**Macaca mulatta Annexin (ANXA1)**

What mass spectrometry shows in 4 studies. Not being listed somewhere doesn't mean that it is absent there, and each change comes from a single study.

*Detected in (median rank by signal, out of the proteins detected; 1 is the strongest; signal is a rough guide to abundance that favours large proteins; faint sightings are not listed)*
fallopian tube: #110 of 6400 (1 study)
aortic arch: #100 of 4800 (1 study)
thyroid gland: #100 of 5000 (1 study)
lung: #150 of 6200 (1 study)
facial skin: #110 of 3400 (1 study)
carotid artery: #140 of 4500 (1 study)
spleen: #180 of 6400 (1 study)
femoral artery: #140 of 3500 (1 study)
femoral vein: #170 of 3300 (1 study)
skin of back: #230 of 5300 (1 study)
ileocecum: #240 of 5300 (1 study)
cecum: #290 of 6500 (1 study)
stomach: #320 of 6600 (1 study)
duodenum: #320 of 5900 (1 study)
pituitary gland: #400 of 7200 (1 study)
uterus: #330 of 4800 (1 study)
thymus: #400 of 6800 (1 study)
hypothalamus: #440 of 6100 (1 study)
ovary: #450 of 4400 (1 study)
primary visual cortex: #240 of 1200 (1 study)
hippocampus: #580 of 5800 (1 study)
adrenal gland: #810 of 7100 (1 study)
dorsolateral prefrontal cortex: #360 of 1100 (1 study)
entorhinal cortex: #410 of 1300 (1 study)
pancreas: #830 of 5300 (1 study)
kidney: #1100 of 5900 (1 study)
heart: #970 of 3300 (1 study)
seminal plasma: #720 of 1600 (1 study)
supramarginal gyrus: #1400 of 6200 (1 study)
superior temporal gyrus: #1900 of 6000 (1 study)
liver: #1900 of 4900 (1 study)
frontal pole: #2300 of 6000 (1 study)

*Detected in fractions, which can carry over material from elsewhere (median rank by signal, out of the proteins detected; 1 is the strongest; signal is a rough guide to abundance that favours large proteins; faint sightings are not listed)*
amniotic fluid, depleted of abundant proteins: #270 of 1300 (1 study)

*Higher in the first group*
elderly (23-27 years) vs juvenile (3 years) [ovary of female rhesus macaques]: 3.7-fold (n=4)